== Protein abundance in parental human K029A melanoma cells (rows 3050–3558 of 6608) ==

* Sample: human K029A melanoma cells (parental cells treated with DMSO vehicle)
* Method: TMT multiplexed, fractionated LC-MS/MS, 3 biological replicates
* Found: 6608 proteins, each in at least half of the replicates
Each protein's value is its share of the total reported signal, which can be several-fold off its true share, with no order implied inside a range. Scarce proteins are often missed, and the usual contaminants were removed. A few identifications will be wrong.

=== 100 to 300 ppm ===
Gene	Description
ABCB10	ATP-binding cassette sub-family B member 10, mitochondrial
ABHD14B	Putative protein-lysine deacylase ABHD14B
ACOX1	Peroxisomal acyl-coenzyme A oxidase 1
AMDHD2	N-acetylglucosamine-6-phosphate deacetylase
APAF1	Apoptotic protease-activating factor 1
ARID4B	AT-rich interactive domain-containing protein 4B
BCAR1	Breast cancer anti-estrogen resistance protein 1
BMPR2	Bone morphogenetic protein receptor type-2
BRAF	Serine/threonine-protein kinase B-raf
BRCC3	Lys-63-specific deubiquitinase BRCC36
BUD31	Protein BUD31 homolog
C12orf43	Chromosome 12 open reading frame 43
C4BPA	C4b-binding protein alpha chain
C7orf25	UPF0415 protein C7orf25
CASC3	Protein CASC3
CCDC22	Coiled-coil domain-containing protein 22
CCDC9	Coiled-coil domain-containing protein 9
CDK17	Cyclin-dependent kinase 17
CGGBP1	CGG triplet repeat-binding protein 1
CLPTM1L	Cisplatin resistance related protein CRR9p, isoform CRA_c
DDA1	DET1- and DDB1-associated protein 1
DECR2	Peroxisomal 2,4-dienoyl-CoA reductase [(3E)-enoyl-CoA-producing]
DENND4C	DENN domain-containing protein 4C
DHRS1	Dehydrogenase/reductase SDR family member 1
EHBP1L1	EH domain-binding protein 1-like protein 1
EIF2AK4	eIF-2-alpha kinase GCN2
EIF4E	Eukaryotic translation initiation factor 4E
EIPR1	EARP and GARP complex-interacting protein 1
EPN1	Epsin-1
ERBB3	Receptor tyrosine-protein kinase erbB-3
ERLIN2	Erlin-2
ESPL1	Separin
F8W031	DUF3456 domain-containing protein
FABP5	Fatty acid-binding protein 5
FABP7	Fatty acid-binding protein, brain
FAM111A	Serine protease FAM111A
FDFT1	Squalene synthase
FEM1B	Protein fem-1 homolog B
FOXP4	Forkhead box protein P4
GNA11	Guanine nucleotide-binding protein subunit alpha-11
HNMT	Histamine N-methyltransferase
INTS11	Integrator complex subunit 11
INTS3	Integrator complex subunit 3
INTS9	Integrator complex subunit 9
IPO11	Importin-11
ITSN1	Intersectin-1
LANCL2	LanC-like protein 2
LENG8	Leukocyte receptor cluster member 8
LIMS1	LIM and senescent cell antigen-like-containing domain protein 1
LONP2	Lon protease homolog 2, peroxisomal
LYST	Lysosomal-trafficking regulator
MAGOHB	Protein mago nashi homolog 2
MCTS1	Malignant T-cell-amplified sequence 1
MED13L	Mediator of RNA polymerase II transcription subunit 13-like
MIA2	Melanoma inhibitory activity protein 2
MRPL21	Large ribosomal subunit protein bL21m
MRPL51	Large ribosomal subunit protein mL51
MRPS27	Small ribosomal subunit protein mS27
MYL6	cDNA FLJ56329, highly similar to Myosin light polypeptide 6
N4BP1	NEDD4-binding protein 1
NADK2	NAD kinase 2, mitochondrial
NEDD1	Protein NEDD1
NFKBIE	NF-kappa-B inhibitor epsilon
NPC1	NPC intracellular cholesterol transporter 1
NSL1	Kinetochore-associated protein NSL1 homolog
NUP43	Nucleoporin Nup43
OGFR	Opioid growth factor receptor
OSTM1	Osteopetrosis-associated transmembrane protein 1
P3H1	Prolyl 3-hydroxylase 1
P4HA2	Prolyl 4-hydroxylase subunit alpha-2
PAFAH1B1	Platelet-activating factor acetylhydrolase IB subunit beta
PDLIM3	PDZ and LIM domain protein 3
PFDN5	Prefoldin subunit 5
PI4KB	Phosphatidylinositol 4-kinase beta
PIK3C3	Phosphatidylinositol 3-kinase catalytic subunit type 3
PIP4K2A	Phosphatidylinositol 5-phosphate 4-kinase type-2 alpha
PNP	Purine nucleoside phosphorylase
POFUT1	GDP-fucose protein O-fucosyltransferase 1
POLR2E	DNA-directed RNA polymerases I, II, and III subunit RPABC1
PRR14L	Protein PRR14L
RAB22A	Ras-related protein Rab-22A
RELA	Transcription factor p65
RPS6KA3	Ribosomal protein S6 kinase alpha-3
RSBN1L	Lysine-specific demethylase RSBN1L
SEC22B	Vesicle-trafficking protein SEC22b
SIRT2	NAD-dependent protein deacetylase sirtuin-2
SLC25A24	Mitochondrial adenyl nucleotide antiporter SLC25A24
SLC25A46	Mitochondrial outer membrane protein SLC25A46
SLC27A3	Long-chain fatty acid transport protein 3
SLC67A1	Solute carrier family 67 member A1
SNF8	Vacuolar-sorting protein SNF8
SNTB2	Beta-2-syntrophin
SNX27	Sorting nexin-27
SPAG5	Sperm-associated antigen 5
SPRYD7	SPRY domain-containing protein 7
TANGO6	Transport and Golgi organization protein 6 homolog
TARDBP	TAR DNA-binding protein 43
TBCD	Tubulin-specific chaperone D
TGFBI	Transforming growth factor-beta-induced protein ig-h3
TPM1	Tropomyosin alpha-1 chain
TRA2B	Transformer-2 protein homolog beta
TRABD	TraB domain-containing protein
TRAF2	TNF receptor-associated factor 2
TRAFD1	TRAF-type zinc finger domain-containing protein 1
TRIM24	Transcription intermediary factor 1-alpha
TTF1	Transcription termination factor 1
ZCCHC8	Zinc finger CCHC domain-containing protein 8
ZFYVE26	Zinc finger FYVE domain-containing protein 26
ZNF143	Zinc finger protein 143

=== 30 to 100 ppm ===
Symbol	Name
ABCB1	ATP-dependent translocase ABCB1
ABCB7	Iron-sulfur clusters transporter ABCB7, mitochondrial
ABHD11	sn-1-specific diacylglycerol lipase ABHD11
ACADSB	Short/branched chain specific acyl-CoA dehydrogenase, mitochondrial
ACOX3	Peroxisomal acyl-coenzyme A oxidase 3
ACSF2	Medium-chain acyl-CoA ligase ACSF2, mitochondrial
ACSS1	Acetyl-coenzyme A synthetase 2-like, mitochondrial
ACTR8	Actin-related protein 8
ADGRG6	Adhesion G-protein coupled receptor G6
AFTPH	Aftiphilin
AGO3	Protein argonaute-3
AGTRAP	Type-1 angiotensin II receptor-associated protein
AIDA	Axin interactor, dorsalization-associated protein
AK1	Adenylate kinase isoenzyme 1
ALG1	Chitobiosyldiphosphodolichol beta-mannosyltransferase
ALYREF	THO complex subunit 4
ANP32E	Acidic leucine-rich nuclear phosphoprotein 32 family member E
APOBEC3B	DNA dC->dU-editing enzyme APOBEC-3B
ARHGAP35	Rho GTPase-activating protein 35
ARHGEF10	Rho guanine nucleotide exchange factor 10
ARHGEF40	Rho guanine nucleotide exchange factor 40
ARL8B	ADP-ribosylation factor-like protein 8B
ARPC1A	Actin-related protein 2/3 complex subunit 1A
ATF2	Cyclic AMP-dependent transcription factor ATF-2
ATF7IP	Activating transcription factor 7-interacting protein 1
ATG7	Ubiquitin-like modifier-activating enzyme ATG7
ATP2B4	Plasma membrane calcium-transporting ATPase 4
ATP5MPL	ATP synthase membrane subunit 6.8PL
ATP6V1D	V-type proton ATPase subunit D
ATRIP	ATR-interacting protein
AVEN	Cell death regulator Aven
BAG1	BAG family molecular chaperone regulator 1
BCAP29	B-cell receptor-associated protein 29
BCAS2	Pre-mRNA-splicing factor SPF27
BOLA2	BolA-like protein 2
BOLA3	BolA-like protein 3
BRAT1	Integrator complex assembly factor BRAT1
CALCOCO1	Calcium-binding and coiled-coil domain-containing protein 1
CAPNS1	Calpain small subunit 1
CARM1	Histone-arginine methyltransferase CARM1
CARNMT1	Carnosine N-methyltransferase
CASKIN2	Caskin-2
CASP4	Caspase-4
CASP7	Caspase-7
CASP8	Caspase-8
CAV1	Caveolin-1
CCDC12	Coiled-coil domain containing 12, isoform CRA_a
CCDC124	Coiled-coil domain-containing protein 124
CCDC90B	Coiled-coil domain-containing protein 90B, mitochondrial
CCND1	G1/S-specific cyclin-D1
CCNK	Cyclin-K
CD109	CD109 antigen
CD40	Tumor necrosis factor receptor superfamily member 5
CDCA3	Cell division cycle-associated protein 3
CDK16	Cyclin-dependent kinase 16
CDK7	Cyclin-dependent kinase 7
CDS2	Phosphatidate cytidylyltransferase 2
CELF2	CUGBP Elav-like family member 2
CEP290	Centrosomal protein of 290 kDa
CHD6	Chromodomain-helicase-DNA-binding protein 6
CHMP2B	Charged multivesicular body protein 2b
CHMP6	Charged multivesicular body protein 6
CHTOP	Chromatin target of PRMT1 protein
CISD2	CDGSH iron-sulfur domain-containing protein 2
CLCN3	H(+)/Cl(-) exchange transporter 3
CLP1	Polyribonucleotide 5'-hydroxyl-kinase Clp1
CLSTN1	Calsyntenin-1
CNOT2	CCR4-NOT transcription complex subunit 2
COG5	Conserved oligomeric Golgi complex subunit 5
COMMD9	COMM domain-containing protein 9
CPSF3	Cleavage and polyadenylation specificity factor subunit 3
CRACD	Capping protein-inhibiting regulator of actin dynamics
CRAT	Carnitine O-acetyltransferase
CRK	Adapter molecule crk
CROT	Peroxisomal carnitine O-octanoyltransferase
CRYZL1	Quinone oxidoreductase-like protein 1
CSNK1D	Casein kinase I isoform delta
CSNK2A2	Casein kinase II subunit alpha'
CSRP2	Cysteine and glycine-rich protein 2
CTPS2	CTP synthase 2
CYP20A1	Cytochrome P450 20A1
DBT	Lipoamide acyltransferase component of branched-chain alpha-keto acid dehydrogenase complex, mitochondrial
DCP1A	mRNA-decapping enzyme 1A
DIAPH3	Protein diaphanous homolog 3
DLGAP4	Disks large-associated protein 4
DNAJC5	DnaJ homolog subfamily C member 5
DNMBP	Dynamin-binding protein
DRG2	Developmentally-regulated GTP-binding protein 2
DSG2	Desmoglein-2
DSN1	Kinetochore-associated protein DSN1 homolog
DUSP4	Dual specificity protein phosphatase 4
E9PSI1	Transmembrane 9 superfamily member
EDNRB	Endothelin receptor type B
EIF1AX	Eukaryotic translation initiation factor 1A, X-chromosomal
EIF2B2	Translation initiation factor eIF2B subunit beta
EIF2D	Eukaryotic translation initiation factor 2D
EIF4E2	Eukaryotic translation initiation factor 4E type 2
EIF6	Eukaryotic translation initiation factor 6
ELMSAN1	ELM2 and SANT domain-containing protein 1
EMG1	Ribosomal RNA small subunit methyltransferase NEP1
EOGT	EGF domain-specific O-linked N-acetylglucosamine transferase
EP300	Histone acetyltransferase p300
ERAL1	GTPase Era, mitochondrial
ERCC3	General transcription and DNA repair factor IIH helicase subunit XPB
ERI1	3'-5' exoribonuclease 1
EXOC3	Exocyst complex component 3
FAM98B	Protein FAM98B
FBXO22	F-box only protein 22
FHL3	Four and a half LIM domains protein 3
FKBP1A	Peptidyl-prolyl cis-trans isomerase FKBP1A
FKBP3	Peptidyl-prolyl cis-trans isomerase FKBP3
FLYWCH1	FLYWCH-type zinc finger-containing protein 1
FOXK1	Forkhead box protein K1
FPGS	Folylpolyglutamate synthase, mitochondrial
FRYL	Protein furry homolog-like
FSAF1	40S small subunit processome assembly factor 1
GABARAPL1	Gamma-aminobutyric acid receptor-associated protein-like 1
GATAD2B	Transcriptional repressor p66-beta
GATB	Glutamyl-tRNA(Gln) amidotransferase subunit B, mitochondrial
GCA	Grancalcin
GDAP2	Ganglioside-induced differentiation-associated protein 2
GIT2	ARF GTPase-activating protein GIT2
GPAT4	Glycerol-3-phosphate acyltransferase 4
GPR180	Integral membrane protein GPR180
GRWD1	Glutamate-rich WD repeat-containing protein 1
GSK3A	Glycogen synthase kinase-3 alpha
GTF3C2	General transcription factor 3C polypeptide 2
GTPBP6	Putative GTP-binding protein 6
GUK1	Guanylate kinase
H2AZ2	Histone H2A.V
HAUS5	HAUS augmin-like complex subunit 5
HAUS7	HAUS augmin-like complex subunit 7
HAX1	HCLS1-associated protein X-1
HDAC4	Histone deacetylase 4
HECTD3	E3 ubiquitin-protein ligase HECTD3
HINT2	Adenosine 5'-monophosphoramidase HINT2
HPS6	BLOC-2 complex member HPS6
HSPBP1	Hsp70-binding protein 1
IBTK	Inhibitor of Bruton tyrosine kinase
IFIT5	Interferon-induced protein with tetratricopeptide repeats 5
IFRD2	Interferon-related developmental regulator 2
IGF1R	Insulin-like growth factor 1 receptor
IKBKB	Inhibitor of nuclear factor kappa-B kinase subunit beta
INPP4B	Type II inositol 3,4-bisphosphate 4-phosphatase
INTS12	Integrator complex subunit 12
INTS2	Integrator complex subunit 2
IRF2BP2	Interferon regulatory factor 2-binding protein 2
ITCH	E3 ubiquitin-protein ligase Itchy homolog
JAK1	Tyrosine-protein kinase JAK1
JPT1	Jupiter microtubule associated homolog 1
KATNA1	Katanin p60 ATPase-containing subunit A1
KCT2	Keratinocyte-associated transmembrane protein 2
KCTD3	BTB/POZ domain-containing protein KCTD3
KDM1B	Lysine-specific histone demethylase 1B
KDM2B	Lysine-specific demethylase 2B
KDM3B	Lysine-specific demethylase 3B
KIAA1143	Uncharacterized protein KIAA1143
KIAA2013	Uncharacterized protein KIAA2013
KIF13A	Kinesin-like protein KIF13A
KIF3C	Kinesin-like protein KIF3C
KIRREL1	Kin of IRRE-like protein 1
KPNA4	Importin subunit alpha-3
KRT18	Keratin, type I cytoskeletal 18
KRT8	Keratin, type II cytoskeletal 8
KYAT3	Kynurenine--oxoglutarate transaminase 3
LDAH	Lipid droplet-associated hydrolase
LLGL1	Lethal(2) giant larvae protein homolog 1
LPIN1	Phosphatidate phosphatase LPIN1
LSM14A	Protein LSM14 homolog A
LYN	Tyrosine-protein kinase Lyn
LZTS2	Leucine zipper putative tumor suppressor 2
MAGED1	Melanoma-associated antigen D1
MAN1B1	Endoplasmic reticulum mannosyl-oligosaccharide 1,2-alpha-mannosidase
MAP2K4	Dual specificity mitogen-activated protein kinase kinase 4
MAP4K2	Mitogen-activated protein kinase kinase kinase kinase 2
MBD3	Methyl-CpG-binding domain protein 3
MBOAT7	Membrane-bound acylglycerophosphatidylinositol O-acyltransferase MBOAT7
MED16	Mediator of RNA polymerase II transcription subunit 16
MEMO1	Protein MEMO1
MFAP1	Microfibrillar-associated protein 1
MGAT4B	Alpha-1,3-mannosyl-glycoprotein 4-beta-N-acetylglucosaminyltransferase B
MGMT	Methylated-DNA--protein-cysteine methyltransferase
MICB	MHC class I polypeptide-related sequence B
MOCOS	Molybdenum cofactor sulfurase
MOSPD2	Motile sperm domain-containing protein 2
MPG	DNA-3-methyladenine glycosylase
MPRIP	Myosin phosphatase Rho-interacting protein
MRGBP	MRG/MORF4L-binding protein
MRPL10	Large ribosomal subunit protein uL10m
MRPL17	Large ribosomal subunit protein bL17m
MRPL19	Large ribosomal subunit protein bL19m
MRPL33	Large ribosomal subunit protein bL33m
MRPL37	39S ribosomal protein L37, mitochondrial
MRPL46	Large ribosomal subunit protein mL46
MRPS18B	Small ribosomal subunit protein mS40
MRPS23	Small ribosomal subunit protein mS23
MRRF	Ribosome-recycling factor, mitochondrial
MSI1	RNA-binding protein Musashi homolog 1
MSRB2	Methionine-R-sulfoxide reductase B2, mitochondrial
MTA1	Metastasis-associated protein MTA1
MTAP	S-methyl-5'-thioadenosine phosphorylase
MTG2	Mitochondrial ribosome-associated GTPase 2
MTHFR	Methylenetetrahydrofolate reductase (NADPH)
MTIF3	Translation initiation factor IF-3, mitochondrial
MTMR1	Myotubularin-related protein 1
MTPAP	Poly(A) RNA polymerase, mitochondrial
MTRR	Methionine synthase reductase
MXRA7	HBV PreS1-transactivated protein 1
NAA35	N-alpha-acetyltransferase 35, NatC auxiliary subunit
NAA38	N-alpha-acetyltransferase 38, NatC auxiliary subunit
NACC1	Nucleus accumbens-associated protein 1
NAXD	ATP-dependent (S)-NAD(P)H-hydrate dehydratase
NBAS	NBAS subunit of NRZ tethering complex
NCBP2	Nuclear cap-binding protein subunit 2
NCDN	Neurochondrin
NDC1	Nucleoporin NDC1
NDUFA6	NADH dehydrogenase [ubiquinone] 1 alpha subcomplex subunit 6
NDUFV1	NADH dehydrogenase [ubiquinone] flavoprotein 1, mitochondrial
NECAP1	Adaptin ear-binding coat-associated protein 1
NLE1	Notchless protein homolog 1
NOP14	Nucleolar protein 14
NOSIP	Nitric oxide synthase-interacting protein
NR2C2	Nuclear receptor subfamily 2 group C member 2
NSG1	Neuronal vesicle trafficking-associated protein 1
NSUN4	5-cytosine rRNA methyltransferase NSUN4
NUCKS1	Nuclear ubiquitous casein and cyclin-dependent kinase substrate 1
NUDCD1	NudC domain-containing protein 1
NUDCD3	NudC domain-containing protein 3
NUP35	Nucleoporin NUP35
ODF2	Outer dense fiber protein 2
ORC2	Origin recognition complex subunit 2
OSBPL6	Oxysterol-binding protein-related protein 6
OTULIN	Ubiquitin thioesterase otulin
PAAT	ATPase PAAT
PALS1	Protein PALS1
PAPOLA	Poly(A) polymerase alpha
PAPOLG	Poly(A) polymerase gamma
PAPSS2	Bifunctional 3'-phosphoadenosine 5'-phosphosulfate synthase 2
PARD3	Partitioning defective 3 homolog
PARG	Poly(ADP-ribose) glycohydrolase
PAWR	PRKC apoptosis WT1 regulator protein
PCF11	Pre-mRNA cleavage complex 2 protein Pcf11
PCIF1	mRNA (2'-O-methyladenosine-N(6)-)-methyltransferase
PDCD4	Programmed cell death protein 4
PDE4DIP	Myomegalin
PDLIM4	PDZ and LIM domain protein 4
PFDN6	Prefoldin subunit 6
PGLS	6-phosphogluconolactonase
PHF20L1	PHD finger protein 20-like protein 1
PHLPP1	PH domain leucine-rich repeat-containing protein phosphatase 1
PHRF1	PHD and RING finger domain-containing protein 1
PKN2	Serine/threonine-protein kinase N2
PLA2G4A	Cytosolic phospholipase A2
PLP1	Myelin proteolipid protein
PMS2	Mismatch repair endonuclease PMS2
POGLUT3	Protein O-glucosyltransferase 3
POLD2	DNA polymerase delta subunit 2
POLG2	DNA polymerase subunit gamma-2
POLR1H	DNA-directed RNA polymerase I subunit RPA12
PPP1R3D	Protein phosphatase 1 regulatory subunit 3D
PPP4R1	Serine/threonine-protein phosphatase 4 regulatory subunit 1
PREPL	Prolyl endopeptidase-like
PRKRIP1	PRKR-interacting protein 1
PSMB7	Proteasome subunit beta type-7
PSMD9	26S proteasome non-ATPase regulatory subunit 9
PSME3IP1	PSME3-interacting protein
PTK7	Inactive tyrosine-protein kinase 7
PUM2	Pumilio homolog 2
QTRT1	Queuine tRNA-ribosyltransferase catalytic subunit 1
RAB11A	Ras-related protein Rab-11A
RAB1B	Ras-related protein Rab-1B
RAB38	Ras-related protein Rab-38
RAB5A	Ras-related protein Rab-5A
RAB8B	Ras-related protein Rab-8B
RABEP2	Rab GTPase-binding effector protein 2
RALGAPB	Ral GTPase-activating protein subunit beta
RANBP10	Ran-binding protein 10
RAP1A	Ras-related protein Rap-1A
RAP1GDS1	Rap1 GTPase-GDP dissociation stimulator 1
RASA1	Ras GTPase-activating protein 1
RASAL2	Ras GTPase-activating protein nGAP
RBM45	RNA-binding protein 45
RBM8A	RNA-binding protein 8A
RCC1L	RCC1-like G exchanging factor-like protein
RCE1	CAAX prenyl protease 2
RCL1	RNA 3'-terminal phosphate cyclase-like protein
REL	Proto-oncogene c-Rel
RELCH	RAB11-binding protein RELCH
REXO4	RNA exonuclease 4
RFX1	MHC class II regulatory factor RFX1
RHOC	Rho-related GTP-binding protein RhoC
RICTOR	Rapamycin-insensitive companion of mTOR
RINT1	RAD50-interacting protein 1
RIPOR1	Rho family-interacting cell polarization regulator 1
RNF123	E3 ubiquitin-protein ligase RNF123
RNF145	RING finger protein 145
RNF31	E3 ubiquitin-protein ligase RNF31
ROBO1	Roundabout homolog 1
RPA3	Replication protein A 14 kDa subunit
RPIA	Ribose-5-phosphate isomerase
RPL36	Large ribosomal subunit protein eL36
RPS21	Small ribosomal subunit protein eS21
RPS23	Small ribosomal subunit protein uS12
RPS26	Small ribosomal subunit protein eS26
RPS6KA4	Ribosomal protein S6 kinase alpha-4
RPUSD3	Mitochondrial mRNA pseudouridine synthase RPUSD3
RRP36	Ribosomal RNA processing protein 36 homolog
RTCA	RNA 3'-terminal phosphate cyclase
RYBP	RING1 and YY1-binding protein
S100A10	Protein S100-A10
SAP30BP	SAP30-binding protein
SCAF1	Splicing factor, arginine/serine-rich 19
SCLY	Selenocysteine lyase
SCRN3	Secernin-3
SEC11A	Signal peptidase complex catalytic subunit SEC11A
SEC61B	Protein transport protein Sec61 subunit beta
SEPTIN8	Septin-8
SGO2	Shugoshin 2
SHC1	SHC-transforming protein 1
SHMT1	Serine hydroxymethyltransferase, cytosolic
SLBP	Histone RNA hairpin-binding protein
SLC25A1	Tricarboxylate transport protein, mitochondrial
SLC39A7	Zinc transporter SLC39A7
SLC44A1	Choline transporter-like protein 1
SLC7A6OS	Probable RNA polymerase II nuclear localization protein SLC7A6OS
SLFN5	Schlafen family member 5
SMAP	Small acidic protein
SMTN	Smoothelin
SNRNP27	U4/U6.U5 small nuclear ribonucleoprotein 27 kDa protein
SNRPGP15	Putative small nuclear ribonucleoprotein G-like protein 15
SNX17	Sorting nexin-17
SOAT1	Sterol O-acyltransferase 1
SORBS1	Sorbin and SH3 domain-containing protein 1
SOX6	Transcription factor SOX-6
SPAST	Spastin
SPCS2	Signal peptidase complex subunit 2
SPG11	Spatacsin
SPTLC1	Serine palmitoyltransferase 1
SREBF2	Sterol regulatory element-binding protein 2
SRSF5	Serine/arginine-rich splicing factor 5
SRSF8	Serine/arginine-rich splicing factor 8
ST3GAL4	CMP-N-acetylneuraminate-beta-galactosamide-alpha-2,3-sialyltransferase 4
ST7	Suppressor of tumorigenicity 7 protein
STK38L	Serine/threonine-protein kinase 38-like
STOM	Stomatin
STXBP3	Syntaxin-binding protein 3
SURF4	Surfeit locus protein 4
SUZ12	Polycomb protein SUZ12
SYNE1	Nesprin-1
SZRD1	SUZ RNA-binding domain-containing
TARS2	Threonine--tRNA ligase, mitochondrial
TCAF1	TRPM8 channel-associated factor 1
TCF25	Ribosome quality control complex subunit TCF25
TEPSIN	AP-4 complex accessory subunit Tepsin
TERF2	Telomeric repeat-binding factor 2
TEX10	Testis-expressed protein 10
THAP4	Peroxynitrite isomerase THAP4
THNSL1	Threonine synthase-like 1
THOC6	THO complex subunit 6
THOC7	THO complex subunit 7
THUMPD3	tRNA (guanine(6)-N(2))-methyltransferase THUMP3
TMEM147	BOS complex subunit TMEM147
TMEM43	Transmembrane protein 43
TNIK	TRAF2 and NCK-interacting protein kinase
TNKS	Poly [ADP-ribose] polymerase tankyrase-1
TOMM34	Mitochondrial import receptor subunit TOM34
TOPBP1	DNA topoisomerase 2-binding protein 1
TOR3A	Torsin-3A
TPM2	Tropomyosin beta chain
TRAPPC9	Trafficking protein particle complex subunit 9
TRMT112	Multifunctional methyltransferase subunit TRM112-like protein
TRMT2A	tRNA (uracil-5-)-methyltransferase homolog A
TSEN34	tRNA-splicing endonuclease subunit Sen34
TUBA1A	Tubulin alpha-1A chain
TULP3	Tubby-related protein 3
TXLNG	Gamma-taxilin
TXNDC12	Thioredoxin domain-containing protein 12
UBE3C	Ubiquitin-protein ligase E3C
UBL4A	Ubiquitin-like protein 4A
UBL7	Ubiquitin-like protein 7
UBXN2A	UBX domain-containing protein 2A
UEVLD	Ubiquitin-conjugating enzyme E2 variant 3
UGCG	Ceramide glucosyltransferase
UHRF2	E3 ubiquitin-protein ligase UHRF2
USP36	Ubiquitin carboxyl-terminal hydrolase 36
USP53	Ubiquitin carboxyl-terminal hydrolase 53
VASP	Vasodilator-stimulated phosphoprotein
VPS25	Vacuolar protein-sorting-associated protein 25
VPS26B	Vacuolar protein sorting-associated protein 26B
VPS33B	Vacuolar protein sorting-associated protein 33B
VPS45	Vacuolar protein sorting-associated protein 45
WDR35	WD repeat-containing protein 35
WIPF2	WAS/WASL-interacting protein family member 2
ZC3H8	Zinc finger CCCH domain-containing protein 8
ZCCHC9	Zinc finger CCHC domain-containing protein 9
ZEB2	Zinc finger E-box-binding homeobox 2
ZFYVE9	Zinc finger FYVE domain-containing protein 9
ZMYM1	Zinc finger MYM-type protein 1
ZMYND11	Zinc finger MYND domain-containing protein 11
ZNRD2	Protein ZNRD2